**Tcirg1 V-type proton ATPase subunit a in Mus musculus**

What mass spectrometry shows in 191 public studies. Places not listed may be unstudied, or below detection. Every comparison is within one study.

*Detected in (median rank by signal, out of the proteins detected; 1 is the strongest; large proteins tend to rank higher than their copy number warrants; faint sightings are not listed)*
N9 microglia	#110 of 6300 (1 study)
osteoclasts	#120 of 3400 (1 study)
preosteoclasts	#370 of 5600 (1 study)
IMG microglial cells	#590 of 7700 (2 studies, 580 to 590)
cultured microglia	#590 of 7000 (1 study)
bone marrow-derived macrophages	#430 of 3600 (7 studies, 290 to 1500)
splenic red pulp macrophages	#580 of 6400 (1 study)
Hoxb8-derived macrophages	#520 of 5100 (2 studies, 490 to 560)
BV-2 cells	#510 of 4300 (4 studies, 480 to 1000)
peritoneal macrophages	#700 of 6800 (1 study)
pulmonary artery smooth muscle cells	#440 of 2200 (1 study)
bone marrow-derived macrophages (Mus musculus with Mycobacterium avium)	#440 of 2100 (1 study)
Hoxb8-derived neutrophils	#610 of 3900 (1 study)
mast cells	#860 of 6600 (1 study)
lung neutrophils	#690 of 4000 (2 studies, 370 to 1000)
AML cells	#840 of 5600 (1 study)
bone marrow inflammatory monocytes	#930 of 6700 (1 study)
lineage-negative bone marrow cells	#810 of 4000 (1 study)
J774A.1 cells	#260 of 380 (1 study)
bone marrow neutrophils	#830 of 3800 (2 studies, 640 to 1000)
bone marrow monocytes	#920 of 4100 (1 study)
cancer-associated fibroblasts	#1100 of 5500 (1 study)
calvaria	#1100 of 4600 (1 study)
immortalized macrophages	#730 of 1900 (1 study)
gonadal white adipocytes	#1500 of 7600 (1 study)
hepatocytes	#1500 of 7100 (2 studies, 1300 to 1600)
fibroblasts	#1600 of 6400 (2 studies, 1400 to 1700)
blood myeloid cells	#1500 of 6000 (1 study)
bone marrow	#1300 of 4400 (4 studies, 1100 to 1900)
cortical astrocytes	#1600 of 6500 (1 study)
3T3-L1 adipocytes	#1100 of 3000 (1 study)
hepatoma cells	#1900 of 8600 (1 study)
peritoneal exudate cells	#1400 of 4700 (1 study)
cecal submucosal edema	#950 of 2100 (1 study)
hepatocellular carcinoma tumor	#700 of 1100 (1 study)
B16 cells	#1600 of 5600 (1 study)
EpH4 cells	#910 of 1800 (1 study)
C2C12 cells	#1700 of 6100 (2 studies, 1200 to 2200)
RAW264.7 cells (Mus musculus with Streptococcus suis)	#1200 of 2800 (1 study)
immortalized bone marrow-derived macrophages	#1300 of 3200 (2 studies, 1100 to 1400)
reprogrammed hepatocytes	#1400 of 3800 (1 study)
podocytes	#1900 of 7400 (1 study)
pancreatic ductal adenocarcinoma xenograft (Homo sapiens with Mus musculus)	#1200 of 2800 (1 study)
synovial fluid	#990 of 2000 (1 study)
aortic arch	#930 of 1700 (1 study)
LM3 cells	#1700 of 5800 (1 study)
kidney abscess (Mus musculus with Staphylococcus aureus)	#1100 of 2100 (1 study)
forearm bone	#1900 of 6400 (1 study)
hematopoietic progenitor cells	#2000 of 6600 (1 study)
dorsal root ganglion macrophages	#1100 of 1900 (1 study)
pelvis	#2000 of 6100 (1 study)
femur	#2000 of 6200 (1 study)
bEnd.3 cells	#1900 of 5600 (1 study)
MH22a cells	#2100 of 6300 (1 study)
peritoneal mast cells	#1900 of 4700 (1 study)
blood progenitor cells	#2500 of 8300 (1 study)
spleen B cells	#2200 of 5900 (2 studies, 2100 to 2300)
Th17 cells	#2300 of 6000 (1 study)
CD8+ T cells	#2600 of 7700 (5 studies, 1200 to 4700)
ileum	#2400 of 6100 (1 study)
liver	#2300 of 5700 (33 studies, middle half 1800 to 3000)
lung	#2500 of 7000 (7 studies, 1500 to 4700)
lymph node T cells	#2600 of 7000 (1 study)
liver sinusoidal endothelial cells	#2500 of 6500 (1 study)
liver endothelial cells	#2000 of 4100 (1 study)
NIH-3T3 cells	#2600 of 6800 (1 study)
AML12 cells	#2000 of 3900 (2 studies, 1900 to 2100)
pancreas	#2900 of 7900 (1 study)
striatum	#2900 of 7800 (1 study)
embryonic fibroblasts	#2600 of 6400 (11 studies, middle half 1700 to 3200)
mini-oocytes	#2600 of 6000 (1 study)
forebrain	#2900 of 7600 (1 study)
lung fibroblasts	#2900 of 7100 (1 study)
astrocytes	#2700 of 6200 (1 study)
skin fibroblasts	#2500 of 5400 (1 study)
spleen	#2900 of 7000 (6 studies, 1800 to 3300)
activated B cells	#3100 of 7800 (2 studies, 3000 to 3100)
primary myoblasts	#2500 of 5000 (2 studies, 2000 to 3000)
distal colon	#2700 of 6000 (1 study)
proximal colon	#2800 of 5900 (1 study)
thymus	#3200 of 8000 (1 study)
B cells	#3000 of 6800 (2 studies, 1900 to 4100)
intestine	#3300 of 7800 (2 studies, 3200 to 3400)
Hoxb8 progenitor cells	#2600 of 4800 (1 study)
LLC cells	#2800 of 5500 (1 study)
nucleus pulposus	#2500 of 4300 (1 study)
CD4+ T cells	#3300 of 7100 (5 studies, 1600 to 4300)
small intestine epithelium	#2800 of 4900 (1 study)
glomerulus	#3500 of 7400 (2 studies, 3300 to 3600)
ML-1 cells	#3400 of 7000 (1 study)
Hepa 1-6 cells	#2800 of 4500 (1 study)
marginal zone B cells	#2900 of 4900 (1 study)
T cells	#2600 of 4000 (1 study)
splenic marginal zone B cells	#2900 of 4900 (1 study)
MIN6 cells	#3800 of 8300 (1 study)
intestinal epithelial cells	#3600 of 7300 (1 study)
cytotoxic T cells	#3400 of 6600 (5 studies, 2900 to 3900)
brain endothelial cells	#3200 of 5500 (3 studies, 2100 to 4800)
glomeruli	#4400 of 9700 (1 study)
stomach	#3900 of 7700 (3 studies, 3800 to 5300)
kidney glomerulus	#4200 of 8800 (1 study)
Ba/F3 cells	#3300 of 4900 (1 study)
kidney	#4200 of 7300 (6 studies, 2800 to 4900)
pancreatic cancer cells	#4300 of 7100 (1 study)
large intestine	#4400 of 7300 (1 study)
Th2 cells	#4400 of 7200 (2 studies, 4300 to 4500)
embryonic stem cells	#4400 of 7000 (2 studies, 4100 to 4700)
brain	#4800 of 8300 (2 studies, 3700 to 6000)
subcutaneous white adipose tissue	#4200 of 6100 (1 study)
primary neurons	#5300 of 9200 (1 study)
cortex	#4500 of 6700 (1 study)
adipose tissue	#4500 of 6500 (1 study)
kidney tubules	#4600 of 6600 (1 study)
thalamus	#5400 of 8800 (1 study)
thoracic aorta	#5300 of 7900 (1 study)

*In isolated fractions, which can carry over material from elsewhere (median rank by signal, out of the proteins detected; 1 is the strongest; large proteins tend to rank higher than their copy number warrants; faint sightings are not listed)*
spleen, integral membranes	#160 of 2200 (1 study)
COPI vesicles	#120 of 560 (1 study)
B16-F1 cells, extracellular vesicles	#210 of 1500 (1 study)
bone marrow-derived dendritic cells, phagosomes	#270 of 2300 (1 study)
B16-F10 cells, extracellular vesicles	#300 of 1500 (1 study)
E0771 LM2 cells, plasma membrane	#460 of 3300 (1 study)
MH-S cells, extracellular vesicles	#530 of 4300 (1 study)
lung, integral membranes	#390 of 2200 (1 study)
hepatic stellate cells, membranes	#520 of 3900 (1 study)
J774 macrophages, light membranes	#490 of 3100 (1 study)
B16-F1R2 cells, extracellular vesicles	#350 of 1500 (1 study)
intestine, integral membranes	#410 of 1900 (1 study)
small intestinal epithelial cells, membranes	#1200 of 6400 (1 study)
C2C12 cells, nucleus	#1200 of 5800 (1 study)

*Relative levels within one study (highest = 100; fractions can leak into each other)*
liver 100, kidney 65, brain 41
BV-2 cells 100, cultured microglia 94, microglia 14
liver 100, kidney 55, brain 28
bone marrow 100, lung 75, spleen 64, liver 47, down to brain 18

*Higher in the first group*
Lactobacillus reuteri lysate vs untreated, day 8 of differentiation, in 3T3-L1 adipocytes differentiated in culture: 1.5-fold (n=4)
high-fat diet vs normal chow diet, in aorta arch of adult male Ldlr-/- mice: 11-fold (n=5)
adenine-induced chronic kidney disease vs control diet, both vehicle-treated, in tibial cortical bone of adult male C57BL/6JCrl mice with bone marrow removed: 2.1-fold (n=5)
treated vs untreated, in distal colon of mice: 1.6-fold (n=8)
CYLD-deficient vs wild-type, day 3 of reprogramming, in mouse embryonic fibroblasts and early iPSC colonies during reprogramming with Yamanaka factors: 2.3-fold (n=3)
medium from Atg7 knockout adipocytes vs medium from wild type adipocytes, both on high-fat diet, in medium conditioned for 24 h by gonadal white adipose tissue adipocytes from high-fat-diet-fed mice: 2.1-fold (n=4)
day 4 neutrophils vs day 0 progenitors, control cells, in neutrophils differentiated from mouse Hoxb8 cells for 4 days vs mouse Hoxb8 cell-derived progenitors, before differentiation: 7.3-fold (n=3)
liver-specific Uox knockout vs control, in kidney of mice with hepatocyte-specific Uox deletion and control mice: 1.5-fold (n=6)
high-fat diet with ethanol in drinking water vs untreated, in peptidisc membrane protein library from liver of mice: 19-fold (n=3)
bleomycin-induced fibrosis at day 28 vs healthy day 0, in lung tissue of mice: 2.1-fold (n=4)
bleomycin vs saline, in Vcan heterozygous mice, in lung tissue of mice: 6.9-fold (n=3)
450 mOsm/l medium vs 350 mOsm/l control, both at 37 °C, in quiescent primary lung fibroblasts from mice, grown to confluence in culture: 1.5-fold (n=2)
LPS (100 ng/ml, 24 h) vs untrained, in macrophages differentiated in culture from mouse Hoxb8 progenitors with M-CSF: 1.6-fold (n=4)
poly(I:C) (10 µg/ml, 24 h) vs untrained, in macrophages differentiated in culture from mouse Hoxb8 progenitors with M-CSF: 1.7-fold (n=4)
day 21 vs day 7 of osteogenic differentiation, in matrix vesicles isolated from extracellular matrix of MC3T3-E1 mouse osteoblast cultures: 1.4-fold (n=3)
4F mini-oocytes (day 21) vs in vivo fully grown oocytes, in oocyte-like cells (mini-oocytes) induced in culture from mouse embryonic stem cells vs fully grown oocytes collected from ovaries of mice: 3.4-fold (n=3)
8F mini-oocytes (day 21) vs in vivo fully grown oocytes, in oocyte-like cells (mini-oocytes) induced in culture from mouse embryonic stem cells vs fully grown oocytes collected from ovaries of mice: 4.2-fold (n=3)
beta-cell Vps41 knockout vs floxed control, in pancreatic islets of female mice: 2.9-fold (n=3)
treated vs untreated, in proximal colon of mice: 1.5-fold (n=8)
Mycobacterium abscessus infection vs uninfected, in microvesicles isolated from culture medium of mouse RAW 264.7 macrophages: 1.5-fold (n=3)
4 weeks vs 1 week of age, in spleen of C57BL/6J mice: 1.7-fold (n=10)

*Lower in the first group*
LPS + IL-4 stimulation vs naive, in primary B cells from mouse lymph nodes, activated in culture: 1.9-fold (n=3)
activated vs naive, in primary B cells from mouse lymph nodes: 2.1-fold (n=3)
LPS and IL-4 (24 h) vs naive, in CD19+ B cells sorted from lymph nodes of adult C57BL/6 mice: 2-fold (n=3)
anti-CD40 + IL-4 (40 h) vs naive, in B cells purified from lymph nodes of adult C57BL/6 mice: 2.6-fold (n=3)
anti-IgM + anti-CD40 (40 h) vs naive, in B cells purified from lymph nodes of adult C57BL/6 mice: 1.5-fold (n=3)
anti-IgM + anti-CD40 + IL-4 (40 h) vs naive, in B cells purified from lymph nodes of adult C57BL/6 mice: 1.7-fold (n=3)
anti-IgM + IL-4 (40 h) vs naive, in B cells purified from lymph nodes of adult C57BL/6 mice: 1.7-fold (n=3)
24 h of epiblast-like cell induction vs untreated, in mouse embryonic stem cells (E14TG2a) differentiated towards epiblast-like cells: 1.9-fold (n=4)
48 h of epiblast-like cell induction vs untreated, in mouse embryonic stem cells (E14TG2a) differentiated towards epiblast-like cells: 1.6-fold (n=4)
72 h of epiblast-like cell induction vs untreated, in mouse embryonic stem cells (E14TG2a) differentiated towards epiblast-like cells: 1.8-fold (n=4)
hypoxia (10% O2) 48 h vs normoxia, in mouse HL-1 cardiomyocyte cells: 6.6-fold (n=3)
high-fat diet vs chow diet, both vehicle-treated, in liver tissue of adult male C57BL/6N mice on a high-fat diet vs liver tissue of adult male C57BL/6N mice on a chow diet: 1.6-fold (n=3)
high-fat diet vs low-fat diet, in liver of mice: 1.6-fold (n=5)
smooth muscle-specific LRP1 knockout vs wild type, in superior mesenteric artery of 14-week-old mice: 1.8-fold (n=4)

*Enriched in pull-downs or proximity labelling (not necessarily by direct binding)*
FZD4-BioID pull-down vs GFP-BioID pull-down, in streptavidin pull-downs of V5-FZD4-BioID from mouse bEnd.3 brain endothelial cells vs streptavidin pull-downs of GFP-BioID from mouse bEnd.3 brain endothelial cells: 7-fold (n=2)
TMEM192-3xHA Lyso-IP vs TMEM192-2xFlag control IP, in lysosomal immunoprecipitates from doxycycline-inducible Cas9 mouse embryonic fibroblasts expressing TMEM192 tags: 2.1-fold (n=4)

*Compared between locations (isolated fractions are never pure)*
kidney vs brain, in Mus musculus: 1.5-fold higher (n=2)
kidney vs brain, in Mus musculus: 1.9-fold higher (n=2)
abscess vs cortex, 4 days post infection, in Mus musculus: 6.2-fold higher (n=3)
liver vs brain, in Mus musculus: 2.4-fold higher (n=2)
liver vs brain, in Mus musculus: 3.5-fold higher (n=2)

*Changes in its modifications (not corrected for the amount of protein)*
S684 phosphorylation (Q9JHF5): HBSS starvation (1 h) vs fed DMEM, in ULK1-re-expressing cells, in ULK1/ULK2 double knockout mouse embryonic fibroblasts: 2.2-fold lower (n=5)
S684 phosphorylation (Q9JL12): 450 mOsm/l medium vs 350 mOsm/l control, both at 37 °C, in quiescent primary lung fibroblasts from mice, grown to confluence in culture: 2-fold higher (n=2)
S693 phosphorylation (Q9JHF5): human ULK1 re-expression vs vector control, both starved in HBSS, in ULK1/ULK2 double knockout mouse embryonic fibroblasts: 2-fold higher (n=5)
S693 phosphorylation (Q9JL12): 450 mOsm/l medium vs 350 mOsm/l control, both at 37 °C, in quiescent primary lung fibroblasts from mice, grown to confluence in culture: 1.7-fold higher (n=2)